# NOL9, Polynucleotide 5'-hydroxyl-kinase NOL9, Homo sapiens (entries 1 to 214 of 644)

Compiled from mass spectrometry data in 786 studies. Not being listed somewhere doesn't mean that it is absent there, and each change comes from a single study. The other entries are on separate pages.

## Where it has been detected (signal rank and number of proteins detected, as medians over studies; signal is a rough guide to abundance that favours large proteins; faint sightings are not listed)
- vertebra bone marrow: #350 of 5400 (1 study)
- pelvis bone marrow: #590 of 5500 (1 study)
- skull bone marrow: #750 of 4300 (1 study)
- KYSE-270 cells: #1100 of 8300 (1 study)
- NCI-H660 cells: #1200 of 9500 (1 study)
- cultured adipocytes: #1000 of 6000 (1 study)
- OV231 cells: #1200 of 7200 (1 study)
- HEK293T cells (Homo sapiens with Severe acute respiratory syndrome coronavirus 2): #1000 of 5200 (1 study)
- MRC-5 cells (Homo sapiens with Simian adenovirus Y25 with Severe acute respiratory syndrome coronavirus 2): #1200 of 5900 (1 study)
- TIG-3 cells: #1200 of 6700 (1 study)
- A549 cells (Homo sapiens with Simian adenovirus Y25 with Severe acute respiratory syndrome coronavirus 2): #1200 of 6400 (1 study)
- SCaBER cells: #1200 of 5400 (1 study)
- low-grade serous ovarian cancer cells: #930 of 3400 (1 study)
- RH36 cells: #1100 of 4300 (1 study)
- MelJuSo cells: #1300 of 5000 (2 studies, 860 to 1700)
- SNU-C5 cells (Homo sapiens with Escherichia coli): #1700 of 9100 (1 study)
- HBLAK cells: #890 of 2400 (1 study)
- T-REx-293 cells: #1500 of 7100 (2 studies)
- SNU-C5 cells: #1700 of 8000 (1 study)
- pelvis: #1400 of 5400 (1 study)
- OV81.2 cells: #1600 of 7200 (1 study)
- organotypic epidermis: #1600 of 6700 (1 study)
- QBI-293 cells: #1600 of 7000 (1 study)
- PEO1 cells: #1500 of 6300 (1 study)
- 293T cells (Homo sapiens with Severe acute respiratory syndrome coronavirus 2): #1700 of 7600 (1 study)
- MAST109 cells: #1800 of 8700 (1 study)
- Flp-In T-REx 293 cells: #1800 of 8300 (1 study)
- HMC3 cells: #1800 of 8100 (2 studies, 1500 to 2100)
- OVCAR-3 cells: #1900 of 8700 (2 studies, 920 to 2900)
- iPSC-derived endothelial cells: #1700 of 6700 (1 study)
- EA.hy926 cells: #1800 of 7900 (2 studies, 1700 to 1900)
- HLE-B3 cells: #1400 of 4600 (1 study)
- SU.86.86 cells: #1900 of 7900 (1 study)
- PSN1 cells: #2000 of 8900 (1 study)
- JeKo-1 cells: #1600 of 5500 (1 study)
- iPSC-derived macrophages: #2000 of 9100 (1 study)
- MO3.13 cells: #1000 of 2400 (2 studies, 900 to 1200)
- iPSC-derived cardiac cells: #1800 of 6800 (1 study)
- A549 cells (Homo sapiens with Influenza B virus): #1600 of 5300 (1 study)
- SCC-25 cells: #1200 of 3300 (1 study)
- 1BR3-hTERT cells: #1800 of 7400 (1 study)
- LNCaP cells: #1700 of 6300 (5 studies, 1300 to 2700)
- embryonic stem cells: #1900 of 7200 (5 studies, 1100 to 3100)
- induced pluripotent stem cells: #1900 of 7500 (16 studies, middle half 1500 to 2400)
- N/TERT-1 keratinocytes: #1800 of 6900 (1 study)
- KCNR cells: #2100 of 8700 (1 study)
- cultured cancer cells: #2000 of 8300 (1 study)
- RC-K8 cells: #2000 of 7800 (1 study)
- H460 cells: #1800 of 6500 (1 study)
- SW1710 cells: #1100 of 2500 (1 study)
- RD cells: #2000 of 7700 (2 studies, 1600 to 2400)
- U-87 MG cells: #1900 of 7400 (3 studies, 1100 to 2700)
- Mast97 cells: #2100 of 8700 (1 study)
- A2780 cells: #1900 of 7300 (3 studies, 1800 to 2000)
- MRC-5 cells: #1600 of 4700 (2 studies, 1200 to 1900)
- HSC-6 cells: #1300 of 3200 (1 study)
- myospheres: #1100 of 2500 (1 study)
- embryoid bodies: #2000 of 7200 (1 study)
- MIA PaCa-2 cells: #1800 of 6100 (9 studies, middle half 1700 to 1900)
- 293T cells: #1700 of 5400 (2 studies)
- MEG-01 cells: #2000 of 7300 (2 studies, 1800 to 2200)
- LP-1 cells: #2100 of 8100 (1 study)
- UM-UC-3 cells: #1500 of 4100 (2 studies, 930 to 2100)
- acute myeloid leukemia cells: #1500 of 4300 (1 study)
- NT2-D1 cells: #1600 of 4800 (1 study)
- AML blasts: #1800 of 5800 (2 studies, 1300 to 2300)
- HEK293 cells: #1900 of 6500 (40 studies, middle half 1600 to 2400)
- A549 cells (Homo sapiens with Human adenovirus C serotype 5): #1800 of 5600 (1 study)
- Huh7 cells: #2100 of 7400 (9 studies, middle half 1800 to 3200)
- ACH-3P cells: #1200 of 2600 (1 study)
- 1321N1 cells: #2500 of 11000 (1 study)
- cultured breast cell line: #2000 of 6900 (1 study)
- SEM cells: #2200 of 8100 (1 study)
- SaOS-2 cells: #1800 of 5400 (2 studies, 1300 to 2300)
- Flp-In 293 cells: #2200 of 7700 (1 study)
- HEK293T cells: #1900 of 5600 (37 studies, middle half 1500 to 2200)
- AGS cells: #1800 of 5300 (3 studies, 1700 to 2500)
- VM-Cub-1 cells: #1200 of 2400 (1 study)
- OVCAR-8 cells: #2000 of 6300 (2 studies, 1300 to 2700)
- K562 cells: #2000 of 6100 (21 studies, middle half 1600 to 2500)
- A375 cells: #1900 of 5900 (12 studies, middle half 1500 to 2700)
- OPM-2 cells: #2300 of 8100 (1 study)
- HAP1 cells: #2100 of 7000 (12 studies, middle half 1600 to 2400)
- cancer cell lines: #2100 of 6900 (2 studies, 1700 to 2500)
- liver sinusoidal endothelial cells: #2100 of 6800 (1 study)
- glioblastoma cells: #2100 of 7200 (3 studies, 2100 to 2200)
- SK-MEL-28 cells: #2100 of 7000 (2 studies, 1600 to 2600)
- H9 embryonic stem cells: #1700 of 4600 (1 study)
- H1792 cells: #1400 of 2900 (1 study)
- vertebra: #1900 of 5700 (1 study)
- B-ALL cells: #1100 of 1800 (1 study)
- NALM-6 cells: #2300 of 8100 (1 study)
- hESC-derived organoids: #2200 of 7200 (1 study)
- HUVEC-CS cells: #2000 of 5900 (1 study)
- THP-1 cells (Homo sapiens with Semliki Forest virus): #1800 of 4900 (1 study)
- HFF-1 cells (Homo sapiens with Human betaherpesvirus 5): #1800 of 5100 (1 study)
- trophectoderm-like cells: #2400 of 8600 (1 study)
- 1411H cells: #1200 of 2100 (1 study)
- differentiated neural progenitor cells: #2000 of 5900 (1 study)
- T24 cells: #2000 of 5700 (3 studies, 1400 to 3700)
- KM12L4a cells: #2000 of 5600 (1 study)
- pancreatic cancer cells: #2100 of 6300 (3 studies, 1500 to 3700)
- Ewing sarcoma cells: #2300 of 7300 (1 study)
- LUHMES cells: #1800 of 4700 (2 studies, 1700 to 1900)
- LS180 cells: #2800 of 11000 (1 study)
- C-28/I2 cells: #1600 of 3800 (1 study)
- SK-N-BE(2) cells (Homo sapiens with Human alphaherpesvirus 3): #2000 of 5600 (1 study)
- iPSC-derived neural cells: #2400 of 8300 (1 study)
- NIH:OVCAR-3 cells: #1900 of 4900 (1 study)
- KM12 cells: #2200 of 6700 (1 study)
- limbal epithelial stem cells: #1700 of 4100 (1 study)
- dermal microvascular endothelial cells: #2200 of 6700 (2 studies, 1700 to 2700)
- H4 cells: #1900 of 5100 (1 study)
- 2102Ep cells: #1500 of 3200 (1 study)
- RS4;11 cells: #2100 of 5800 (1 study)
- CD4+ T cells: #2400 of 7700 (2 studies, 1600 to 3200)
- SF188 cells: #1400 of 2800 (1 study)
- A549 cells (Homo sapiens with Severe acute respiratory syndrome coronavirus 2): #2100 of 6000 (2 studies, 1900 to 2400)
- T-ALL cells: #2400 of 7500 (1 study)
- medulloblastoma tumor: #2500 of 8300 (1 study)
- Huh7 cells (Homo sapiens with Severe acute respiratory syndrome coronavirus 2): #2100 of 5900 (2 studies, 1900 to 2400)
- iPSC-derived cardiomyocytes: #2200 of 6400 (4 studies, 1500 to 4400)
- HL-60 cells: #2100 of 5700 (3 studies, 1500 to 3000)
- peripheral blood AML blasts: #2100 of 5500 (1 study)
- BxPC-3 cells: #1600 of 3400 (2 studies)
- HD-MB03 cells: #1900 of 4300 (2 studies, 1800 to 1900)
- PC-3 cells: #2300 of 6600 (8 studies, middle half 2100 to 2700)
- SKOV3-IP1 cells: #2200 of 6300 (1 study)
- SK-MEL-239 cells: #1900 of 4700 (1 study)
- OCI cells: #1500 of 2900 (1 study)
- UPMD2 cells: #1600 of 3200 (1 study)
- BLM cells: #2500 of 7700 (1 study)
- HEK293 Flp-In cells: #2600 of 8400 (1 study)
- iPS cells: #1800 of 3800 (4 studies, 1400 to 2700)
- HSMM-C3 cells: #1800 of 4100 (1 study)
- Ewing sarcoma xenograft tumors (Homo sapiens with Mus musculus): #2200 of 5600 (1 study)
- iPSC-derived neuronal cells: #2500 of 7600 (1 study)
- CuFi-5 cells: #1800 of 3700 (1 study)
- A549 cells (Homo sapiens with Influenza A virus): #2400 of 7100 (4 studies, 1900 to 3900)
- skin tumor: #2300 of 6500 (1 study)
- HFFF-TERT fibroblasts (Homo sapiens with human cytomegalovirus): #2200 of 5800 (1 study)
- SW620 cells: #2400 of 6500 (5 studies, 1100 to 3000)
- ES-2 cells: #2000 of 4800 (1 study)
- peripheral blood leukocytes: #1900 of 4100 (1 study)
- neural stem cells: #2700 of 8400 (2 studies, 1700 to 3700)
- JHOC-5 cells: #2500 of 6900 (2 studies, 2400 to 2500)
- T cells: #1900 of 4000 (1 study)
- SIG-M5 cells: #2300 of 5800 (1 study)
- RKO cells: #2300 of 5900 (7 studies, 1500 to 2600)
- AsPC-1 cells: #2200 of 5300 (2 studies, 2000 to 2300)
- Caki-1 cells: #1700 of 3400 (1 study)
- kidney endothelial cells: #2700 of 8500 (1 study)
- NB1 cells: #2700 of 8300 (2 studies, 2400 to 3100)
- DLD-1 cells: #1900 of 4200 (8 studies, middle half 1800 to 2400)
- MUTZ-3 cells: #1900 of 4200 (1 study)
- Expi293F cells: #1800 of 3400 (1 study)
- A673 cells: #2300 of 5900 (2 studies, 1800 to 2900)
- Ramos cells: #2000 of 4500 (5 studies, 1400 to 3500)
- induced hepatocytes: #2300 of 5900 (1 study)
- CHLA-266 cells: #1600 of 2700 (1 study)
- SW1463 cells: #2800 of 8600 (1 study)
- HT-1080 cells: #2200 of 5000 (5 studies, 1700 to 2600)
- iPSC-derived neurons: #2500 of 6800 (6 studies, 1400 to 3500)
- urothelial cells (Homo sapiens with BK polyomavirus): #2700 of 7500 (1 study)
- LS174T cells: #2100 of 4700 (2 studies, 1900 to 2300)
- RCC4 cells: #2500 of 6300 (1 study)
- SH-SY5Y cells: #2700 of 7500 (13 studies, middle half 1800 to 3000)
- peripheral blood leukemia cells: #2300 of 5600 (3 studies, 2000 to 2400)
- SW48 cells: #1800 of 3400 (1 study)
- naive T cells: #2300 of 5400 (1 study)
- SK-N-BE(2)-C cells: #2100 of 4700 (1 study)
- LM2 cells: #2700 of 7400 (1 study)
- bladder cancer cell lines: #2200 of 4900 (1 study)
- brain endothelial cells: #2900 of 8500 (1 study)
- SK-N-SH cells (Homo sapiens with Severe acute respiratory syndrome coronavirus 2): #2100 of 4600 (1 study)
- P12-ICHIKAWA cells: #1800 of 3300 (1 study)
- neurons: #2400 of 5800 (1 study)
- ChiPS4 cells: #1900 of 3900 (1 study)
- K029A cells: #2500 of 6600 (1 study)
- stem cell-derived cerebral organoids: #2300 of 5600 (1 study)
- IMR-90 cells: #2700 of 7500 (1 study)
- neural progenitor cells: #2700 of 7300 (3 studies, 1700 to 2700)
- VCaP cells: #2500 of 6300 (2 studies, 1900 to 3100)
- colorectal cancer organoids: #2500 of 6300 (2 studies)
- NCI-H292 cells: #2400 of 6000 (1 study)
- MOLM-13 cells: #2700 of 7600 (2 studies, 2600 to 2900)
- MM.1S cells: #2400 of 5900 (7 studies, 1600 to 3300)
- U2OS cells: #2300 of 5200 (18 studies, middle half 1600 to 2800)
- A375R cells: #2400 of 5600 (1 study)
- renal proximal tubular epithelial cells (Homo sapiens with BK polyomavirus): #2700 of 7500 (1 study)
- urothelial cells: #2700 of 7500 (1 study)
- double-positive cells: #2400 of 5800 (1 study)
- HepG2 cells: #2500 of 6400 (18 studies, middle half 2200 to 2800)
- SW1990 cells: #2600 of 7000 (1 study)
- pancreatic stellate cells: #2100 of 4200 (1 study)
- Caco-2 cells: #2600 of 6800 (3 studies, 2300 to 3800)
- SW480 cells: #2700 of 7400 (6 studies, 2300 to 3000)
- SK-N-BE(2) cells: #2600 of 6600 (2 studies, 1800 to 3400)
- HEL92.1.7 cells: #2400 of 5800 (1 study)
- skin fibroblasts: #2400 of 5700 (3 studies, 1700 to 5000)
- KG-1 cells: #2500 of 6000 (1 study)
- HaCaT cells: #2700 of 7100 (4 studies, 2200 to 2900)
- DAOY cells: #2500 of 5900 (2 studies, 2400 to 2500)
- cerebral organoids: #2600 of 6800 (5 studies, 1900 to 3900)
- A549 cells: #2600 of 6500 (22 studies, middle half 2000 to 3100)
- TEX cells: #2600 of 6800 (1 study)
- RPE1 cells: #2300 of 5100 (2 studies, 2200 to 2400)
- lung endothelial cells: #3000 of 8500 (1 study)
- A431 cells: #2900 of 8000 (2 studies, 2500 to 3200)
- hTERT RPE-1 cells: #2800 of 7800 (2 studies, 2400 to 3300)
- Kasumi-1 cells: #2300 of 5200 (2 studies, 2300 to 2400)
- D283 Med cells: #3100 of 9600 (1 study)
- HPB-ALL cells: #1800 of 3200 (1 study)
- kidney tubular epithelial cells: #3100 of 9200 (1 study)